== QCR2 (Cytochrome b-c1 complex subunit 2, mitochondrial), Candida albicans ==

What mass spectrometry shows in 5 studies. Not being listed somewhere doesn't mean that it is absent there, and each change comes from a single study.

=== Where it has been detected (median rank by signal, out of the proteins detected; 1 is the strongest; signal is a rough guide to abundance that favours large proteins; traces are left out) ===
cultured cells  #160 of 3600 (3 studies, 140 to 340)
bone marrow-derived macrophages (Mus musculus with Candida albicans)  #410 of 9300 (1 study)

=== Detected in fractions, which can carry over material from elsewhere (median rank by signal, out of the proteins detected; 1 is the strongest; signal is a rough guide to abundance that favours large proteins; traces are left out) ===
cultured cells, mitochondria  #12 of 2000 (1 study)

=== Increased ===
YNB-NAG vs YNB minimal medium, in Candida albicans SC5314 cells: 2.2x (n=4)